## Albumin (ALB), Homo sapiens (entries 1 to 255 of 510)

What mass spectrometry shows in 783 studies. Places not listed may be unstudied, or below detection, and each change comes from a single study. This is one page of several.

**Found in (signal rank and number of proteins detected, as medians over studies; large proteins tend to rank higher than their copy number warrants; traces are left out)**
liver metastasis  rank 1 of 7000 (1 study)
metastatic pancreatic ductal adenocarcinoma tumor  rank 1 of 7000 (1 study)
synovial membrane  rank 1 of 7000 (1 study)
thoracic aorta  rank 1 of 6800 (1 study)
kidney tubulointerstitium  rank 1 of 6800 (1 study)
vertebra  rank 1 of 5700 (1 study)
pleura  rank 1 of 5500 (1 study)
pelvis  rank 1 of 5400 (1 study)
pancreatic stroma  rank 1 of 5300 (1 study)
ovarian carcinoma  rank 1 of 4400 (1 study)
colorectal tumor  rank 1 of 4000 (5 studies, 1 to 5)
aortic valve  rank 1 of 3800 (1 study)
colon mucosa  rank 1 of 3700 (4 studies)
ileum  rank 1 of 3500 (1 study)
paraganglioma  rank 1 of 3500 (1 study)
olfactory mucosa  rank 1 of 3300 (1 study)
pancreatic tumor epithelium  rank 1 of 3200 (1 study)
kidney cortex  rank 1 of 3100 (3 studies, 1 to 13)
muscle-tendon tissue  rank 1 of 3000 (1 study)
anus  rank 1 of 2600 (1 study)
pancreatic tumor  rank 1 of 2600 (3 studies, 1 to 6100)
kidney  rank 1 of 2500 (9 studies, middle half 1 to 4)
uterine fluid  rank 1 of 2400 (1 study)
nasal mucosa  rank 1 of 2400 (2 studies)
trigeminal ganglion  rank 1 of 2300 (1 study)
ascending colon  rank 1 of 2300 (1 study)
visceral adipose tissue  rank 1 of 2300 (3 studies, 1 to 200)
tumor interstitial fluid  rank 1 of 2200 (1 study)
metastatic tumor  rank 1 of 2100 (1 study)
lymph node  rank 1 of 2000 (1 study)
pancreatic tumor stroma  rank 1 of 1900 (1 study)
breast  rank 1 of 1900 (5 studies, 1 to 15)
decidua  rank 1 of 1900 (1 study)
mitral valve  rank 1 of 1900 (2 studies)
bronchoalveolar lavage fluid  rank 1 of 1800 (5 studies, 1 to 10)
ovarian tumor  rank 2 of 7300 (3 studies, 1 to 2)
seminal vesicle  rank 1 of 1800 (1 study)
amniotic fluid cells  rank 1 of 1800 (3 studies, 1 to 66)
surgical drain fluid  rank 1 of 1700 (1 study)
prostate  rank 1 of 1600 (4 studies, 1 to 3)
ocular surface  rank 1 of 1600 (1 study)
proximal colon  rank 1 of 1600 (1 study)
chorionic villi  rank 1 of 1500 (1 study)
lymph node perfusate  rank 1 of 1500 (1 study)
drain fluid  rank 1 of 1500 (1 study)
exocrine pancreas parenchyma  rank 2 of 5900 (1 study)
nasal secretions  rank 1 of 1400 (1 study)
urinary bladder  rank 2 of 3100 (2 studies, 1 to 2)
dermal interstitial fluid  rank 1 of 1300 (1 study)
lung tumor  rank 2 of 5100 (4 studies, 1 to 7)
upper respiratory tract swabs (Homo sapiens with Severe acute respiratory syndrome coronavirus 2)  rank 1 of 1200 (1 study)
tear fluid and conjunctival cells  rank 1 of 1100 (1 study)
mammary gland  rank 1 of 950 (1 study)
sural nerve  rank 1 of 920 (1 study)
femoral artery  rank 2 of 3600 (1 study)
uterosacral ligament  rank 1 of 870 (1 study)
dental pulp  rank 1 of 870 (1 study)
wound fluid  rank 1 of 750 (1 study)
colon submucosa/wall  rank 2 of 3000 (1 study)
urine  rank 1 of 730 (15 studies, middle half 1 to 2)
bronchoalveolar lavage fluid (Homo sapiens with Severe acute respiratory syndrome coronavirus 2)  rank 1 of 720 (1 study)
myocardium  rank 2 of 2800 (1 study)
aqueous humor  rank 1 of 700 (7 studies)
cerebrospinal fluid  rank 1 of 680 (34 studies)
chorionic villus  rank 1 of 680 (1 study)
lung  rank 2 of 2600 (11 studies, middle half 2 to 4)
gingival crevicular fluid (Homo sapiens with microbial community)  rank 2 of 2500 (1 study)
abdominal aorta  rank 1 of 600 (1 study)
vitreous humor  rank 1 of 600 (4 studies)
follicular fluid  rank 1 of 590 (2 studies)
infrarenal aorta  rank 2 of 2300 (1 study)
colon  rank 2 of 2300 (9 studies, middle half 2 to 3)
right atrium  rank 3 of 5200 (1 study)
carotid artery  rank 2 of 1200 (2 studies, 1 to 2)
intestine  rank 2 of 2200 (1 study)
cerebral thrombus  rank 1 of 530 (1 study)
vagina (microbial community with Homo sapiens)  rank 1 of 520 (1 study)
bile  rank 2 of 2000 (2 studies, 1 to 3)
appendix  rank 2 of 2000 (1 study)
skull  rank 3 of 4200 (2 studies)
sonicate fluid  rank 2 of 1900 (2 studies, 1 to 3)
endometrium  rank 3 of 4000 (1 study)
heart left ventricle  rank 4 of 5300 (2 studies, 3 to 4)
breast tumor  rank 2 of 2600 (6 studies, 1 to 4)
craniopharyngioma  rank 3 of 3600 (1 study)
placenta  rank 2 of 1600 (3 studies, 1 to 5)
honeycomb cyst airway  rank 3 of 3500 (1 study)
distal colon  rank 2 of 1600 (1 study)
terminal ileum  rank 2 of 1500 (1 study)
melanoma  rank 4 of 6100 (2 studies, 1 to 7)
peritoneum  rank 1 of 320 (1 study)
dorsolateral prefrontal cortex  rank 3 of 2800 (1 study)
kidney perfusate  rank 1 of 310 (1 study)
blood serum  rank 1 of 310 (37 studies)
blood plasma  rank 1 of 310 (81 studies)
synovial fluid  rank 1 of 310 (3 studies)
blood plasma (Homo sapiens with Severe acute respiratory syndrome coronavirus 2)  rank 1 of 290 (1 study)
exhaled breath condensate  rank 1 of 270 (1 study)
adrenal medulla  rank 3 of 2400 (1 study)
head and neck squamous cell carcinoma tumor  rank 6 of 9200 (1 study)
lymph  rank 1 of 250 (1 study)
dermis  rank 3 of 2300 (3 studies, 1 to 40)
municipal wastewater influent (microbial community with Homo sapiens)  rank 6 of 9000 (1 study)
carotid atherosclerotic plaque  rank 4 of 3000 (2 studies, 1 to 6)
right atrial appendage  rank 4 of 3900 (1 study)
exhaled breath condensate (Homo sapiens with Mycobacterium tuberculosis)  rank 1 of 240 (1 study)
left atrial appendage  rank 3 of 2200 (1 study)
thyroid  rank 3 of 1900 (3 studies, 2 to 4)
seroma fluid  rank 1 of 210 (1 study)
mural thrombus  rank 3 of 1700 (1 study)
oral squamous cell carcinoma tissue  rank 3 of 1700 (1 study)
platelet-rich fibrin  rank 1 of 180 (1 study)
skull bone marrow  rank 5 of 4300 (1 study)
tumor  rank 6 of 6200 (1 study)
gastric tumor stroma  rank 3 of 1500 (1 study)
colorectal adenoma  rank 6 of 5200 (2 studies, 5 to 6)
cerebrospinal fluid (Homo sapiens with Streptococcus pneumoniae)  rank 1 of 160 (1 study)
epithelium overlying fibroblastic foci  rank 4 of 2500 (1 study)
liver  rank 6 of 4700 (20 studies, middle half 3 to 13)
cord blood plasma  rank 1 of 150 (1 study)
inner foreskin  rank 2 of 580 (1 study)
ovary  rank 5 of 3600 (2 studies, 1 to 9)
tubulointerstitium  rank 3 of 1300 (1 study)
Burkitt lymphoma tumor  rank 6 of 4900 (1 study)
lung adenocarcinoma  rank 6 of 4800 (2 studies, 5 to 7)
medulloblastoma tumor  rank 8 of 8300 (1 study)
medulloblastoma  rank 8 of 8200 (1 study)
cervix  rank 2 of 460 (1 study)
interventricular septum  rank 7 of 5400 (1 study)
right ventricle myocardium  rank 5 of 2600 (1 study)
blood  rank 3 of 950 (3 studies, 2 to 10)
coronary artery  rank 3 of 880 (1 study)
IVF culture medium  rank 1 of 88 (1 study)
meninges  rank 6 of 3100 (1 study)
dental calculus (microbial community with Homo sapiens)  rank 1 of 86 (4 studies, 1 to 2)
tonsil  rank 6 of 3600 (2 studies, 1 to 12)
frontal lobe  rank 6 of 3000 (1 study)
glioblastoma  rank 5 of 2000 (4 studies, 1 to 6)
adrenal gland  rank 9 of 6300 (3 studies, 2 to 44)
inner limiting membrane  rank 3 of 670 (1 study)
outer foreskin  rank 3 of 600 (1 study)
jejunal mucosa  rank 10 of 6400 (1 study)
glioblastoma tumor  rank 7 of 3100 (1 study)
saliva  rank 3 of 520 (17 studies, middle half 2 to 4)
fibroblastic foci  rank 6 of 2000 (2 studies, 5 to 7)
subcutaneous adipose tissue  rank 8 of 3100 (4 studies, 2 to 250)
pancreas  rank 7 of 2600 (7 studies, 1 to 71)
esophagus  rank 8 of 2800 (6 studies, 6 to 300)
bile duct  rank 8 of 2800 (2 studies, 4 to 11)
meningioma  rank 4 of 760 (2 studies, 3 to 5)
epiretinal membrane  rank 5 of 1200 (1 study)
glomerulus  rank 6 of 1600 (6 studies, 2 to 19)
anterior lens capsule  rank 11 of 5500 (1 study)
skin  rank 6 of 1300 (14 studies, middle half 1 to 9)
thyroid gland  rank 10 of 4000 (3 studies, 2 to 10)
oral squamous cell carcinoma  rank 11 of 4600 (1 study)
tear fluid  rank 7 of 1800 (9 studies, middle half 5 to 13)
breast lobules  rank 5 of 900 (1 study)
high-grade glioma  rank 10 of 3500 (2 studies, 6 to 14)
vertebral bone marrow  rank 5 of 760 (1 study)
gingiva  rank 7 of 1400 (1 study)
mature scar  rank 7 of 1400 (1 study)
buccal epithelial cells  rank 4 of 440 (1 study)
thrombus  rank 8 of 1800 (2 studies, 1 to 15)
arterial media  rank 5 of 670 (1 study)
left ventricle myocardium  rank 10 of 2700 (3 studies, 3 to 49)
lung alveoli  rank 8 of 1700 (1 study)
gastric tumor tissue immune cells  rank 8 of 1600 (1 study)
skeletal muscle interstitial fluid  rank 4 of 380 (1 study)
spinal cord  rank 6 of 820 (1 study)
dorsal subventricular zone  rank 6 of 770 (1 study)
pelvis bone marrow  rank 16 of 5500 (1 study)
vertebra bone marrow  rank 16 of 5400 (1 study)
amnion  rank 10 of 2100 (1 study)
sputum  rank 8 of 1200 (4 studies, 1 to 12)
glomeruli  rank 7 of 1000 (4 studies, 1 to 12)
brain  rank 14 of 3800 (5 studies, 3 to 38)
gastric tumor tissue  rank 9 of 1500 (1 study)
cerebellar white matter  rank 7 of 890 (1 study)
cerebellar cortex  rank 8 of 1100 (2 studies, 7 to 9)
alveoli  rank 9 of 1400 (1 study)
dental calculus  rank 2 of 38 (4 studies, 1 to 7)
seminal plasma  rank 3 of 140 (1 study)
soleus muscle  rank 19 of 5800 (1 study)
lateral ganglionic eminence  rank 7 of 770 (1 study)
medial ganglionic eminence  rank 7 of 760 (1 study)
vertebral bone  rank 5 of 360 (1 study)
striatum  rank 8 of 840 (1 study)
breast milk  rank 6 of 460 (1 study)
spleen  rank 16 of 3200 (1 study)
temporal artery  rank 19 of 4200 (1 study)
medulla oblongata  rank 16 of 2900 (1 study)
semen  rank 8 of 720 (1 study)
olfactory bulb  rank 16 of 3000 (2 studies, 11 to 22)
dental plaque (microbial community with Homo sapiens)  rank 15 of 2500 (1 study)
occipital artery  rank 20 of 4200 (1 study)
small airway  rank 16 of 2600 (1 study)
subplate  rank 9 of 830 (1 study)
kidney tubules  rank 23 of 5000 (1 study)
left ventricle  rank 28 of 6200 (3 studies, 5 to 35)
articular cartilage superficial zone  rank 4 of 120 (1 study)
feces  rank 9 of 610 (1 study)
saliva (microbial community with Homo sapiens)  rank 13 of 1200 (2 studies, 5 to 21)
tooth dentine  rank 4 of 120 (1 study)
skin epidermis  rank 6 of 240 (1 study)
hippocampus  rank 25 of 4100 (3 studies, 8 to 63)
nasopharyngeal swab (Homo sapiens with Severe acute respiratory syndrome coronavirus 2)  rank 4 of 100 (1 study)
cerebellum  rank 25 of 3700 (3 studies, 23 to 44)
skeletal muscle  rank 20 of 2100 (16 studies, middle half 10 to 28)
iris  rank 23 of 2800 (1 study)
brainstem  rank 28 of 4000 (1 study)
heart  rank 20 of 2000 (5 studies, 2 to 31)
kidney stone  rank 9 of 400 (1 study)
dentin  rank 5 of 120 (1 study)
outer annulus fibrosus  rank 18 of 1500 (1 study)
frontal cortex  rank 28 of 3500 (6 studies, 9 to 47)
intracranial artery  rank 10 of 420 (1 study)
jaw bone  rank 7 of 190 (1 study)
sweat  rank 16 of 920 (2 studies, 15 to 18)
jejunum  rank 7 of 160 (1 study)
melanoma tumor  rank 30 of 2700 (1 study)
cerebral cortex  rank 52 of 5500 (5 studies, 6 to 110)
brain capillary  rank 14 of 390 (1 study)
peripheral nerve  rank 15 of 450 (1 study)
cerebral arteries  rank 15 of 430 (1 study)
placental villi (Homo sapiens with Zika virus)  rank 42 of 3200 (1 study)
temporal lobe  rank 47 of 3800 (1 study)
placental villi  rank 44 of 3200 (1 study)
articular cartilage  rank 20 of 630 (3 studies, 12 to 81)
hepatocytes  rank 48 of 3400 (6 studies, 1 to 90)
amygdala  rank 37 of 1700 (1 study)
inner annulus fibrosus  rank 28 of 970 (1 study)
sperm  rank 59 of 4000 (3 studies, 50 to 330)
occipital cortex  rank 62 of 3800 (1 study)
brain parenchyma  rank 24 of 570 (1 study)
NP/inner annulus fibrosus  rank 32 of 990 (1 study)
substantia nigra  rank 58 of 3200 (4 studies, 34 to 93)
pancreatic islets  rank 89 of 6900 (1 study)
dentate gyrus  rank 82 of 4900 (1 study)
liver spheroids  rank 93 of 5900 (1 study)
hepatocyte spheroids  rank 69 of 3200 (3 studies, 2 to 100)
nucleus pulposus  rank 26 of 450 (2 studies, 19 to 33)
exocrine pancreas  rank 100 of 6700 (1 study)
duodenum  rank 46 of 1300 (2 studies, 17 to 74)
articular cartilage middle zone  rank 13 of 110 (1 study)
umbilical artery  rank 28 of 500 (1 study)
CD34+ bone marrow cells  rank 81 of 4100 (1 study)
parietal cortex  rank 79 of 3700 (1 study)
blood neutrophils  rank 85 of 4000 (7 studies, 54 to 100)
vestibular schwannoma  rank 33 of 530 (1 study)
skin dermal-epidermal junction  rank 44 of 920 (1 study)
HepaRG cells  rank 70 of 2100 (2 studies, 52 to 89)
palmar fascia  rank 20 of 160 (1 study)
prefrontal cortex  rank 61 of 1500 (1 study)
primary hepatocytes  rank 130 of 5400 (2 studies, 92 to 170)